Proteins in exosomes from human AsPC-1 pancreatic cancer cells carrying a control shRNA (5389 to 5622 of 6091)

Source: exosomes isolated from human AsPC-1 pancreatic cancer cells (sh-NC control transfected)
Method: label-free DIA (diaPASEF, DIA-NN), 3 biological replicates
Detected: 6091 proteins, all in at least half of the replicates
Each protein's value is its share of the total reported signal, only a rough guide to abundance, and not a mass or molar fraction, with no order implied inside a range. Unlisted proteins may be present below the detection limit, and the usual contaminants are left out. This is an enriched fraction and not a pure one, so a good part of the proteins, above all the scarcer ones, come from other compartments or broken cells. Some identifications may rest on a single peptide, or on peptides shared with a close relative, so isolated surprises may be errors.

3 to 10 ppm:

ABHD6
ACTR8
ACYP2
ADPRS
AGK
AKR1C3
ALDH6A1
AP4B1
APIP
ARHGAP5
ARHGEF10
ARHGEF40
ARID2
ATP2A3
BAP1
BAZ2B
BCAP29
BCKDHB
BCL2L13
BECN1
BMP1
BUD13
C8orf82
CA1
CABLES2
CACUL1
CALD1
CAMSAP2
CARD6
CASP10
CASP9
CCDC80
CCNH
CDAN1
CDHR2
CGGBP1
CHCHD4
CHL1
CHML
CHPF2
CKAP2
CKMT1A
CLPTM1
CNOT6
CNTFR
COA6
COMMD1
CPEB4
CRELD1
CSF2RA
CTSV
DCAF11
DCUN1D3
DENND6A
DES
DHCR7
DHODH
DHRS7B
DNAJC10
E2F4
ENTPD6
ETNK1
EYA3
FAM120B
FLVCR1
FNDC3B
FUT8
GADD45GIP1
GAL
GAN
GBP1
GGA2
GIMAP5
GINS1
GIPC3
GNA12
GNB1L
GNL3L
GNPAT
GOSR1
HDAC4
HEATR6
HERC5
HGSNAT
HSPA1L
HYAL3
HYCC2
IFNGR2
IFT56
IKBIP
IKZF1
IL16
IQSEC2
IRF8
ISCU
ITGA1
KANK2
KIAA2013
LPIN1
LRMDA
LRP6
LTBR
LTN1
LYRM7
MAP3K2
MAPK7
MEAK7
MECP2
METTL14
MFN1
MGLL
MICU1
MKNK1
MPZL1
MRPL21
MRPL22
MRPL37
MRPL58
MRPS9
MSH3
MT-ND4
MTHFS
MTRES1
NADSYN1
NAXD
NCOR2
NDUFS4
NFKBIE
NLRP3
NOS1AP
NRF1
NSUN5
NUBP1
NUBP2
NUDT12
NUDT9
NXT1
OARD1
PARP10
PBLD
PCNT
PDP1
PIAS2
PIGU
PIK3R2
PITPNM1
PLBD1
PLD2
PLPP3
POGLUT1
POGLUT3
POLR1F
PPIC
PRNP
PRPF40B
PRSS3
PSMF1
PSMG4
PTRH2
RAB37
RAB44
RALGPS2
RB1
RBM10
RDH13
RIN1
RIN2
RNF166
RPAP1
RPL39
RPL7L1
RRP1
S100A16
SCRN1
SCRN2
SCRN3
SEC22A
SERPINB5
SETD7
SHB
SLBP
SLC12A4
SLC23A2
SLC29A3
SLC2A13
SLC35A4
SLC36A1
SPAG1
SPECC1L
SPG11
SPOCK3
SPRY2
ST3GAL4
STAG1
STAT5B
SYS1
SYVN1
TAF5L
TBC1D8
TERF2IP
TIMM8B
TLL2
TMBIM1
TMED1
TMEM214
TNFRSF10B
TNFSF10
TOMM20
TRIM65
TRIO
TRIR
TRMT1
TTC4
TTC7B
TTI2
TXNL4A
UACA
UBE2J2
UBR3
UBR7
USF1
USP22
USP34
VANGL2
VWA8
WASHC2A
WDR47
XYLB
YLPM1
ZC3H12C
ZEB2
ZFX
ZFYVE16
ZNF771